Tc00.1047053510437.40 (Malate dehydrogenase) in Trypanosoma cruzi

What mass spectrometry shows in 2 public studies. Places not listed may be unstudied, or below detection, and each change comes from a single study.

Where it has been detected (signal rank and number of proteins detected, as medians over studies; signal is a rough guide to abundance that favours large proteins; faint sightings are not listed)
epimastigotes	rank 110 of 7500 (1 study)
trypomastigotes	rank 200 of 3400 (1 study)
cultured cells	rank 190 of 1900 (1 study)
cultured cells	rank 240 of 1900 (1 study)
amastigotes	rank 520 of 4700 (1 study)

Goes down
Trypanosoma cruzi CL Brener parasites; amastigote vs epimastigote stage: 5.3x (n=8)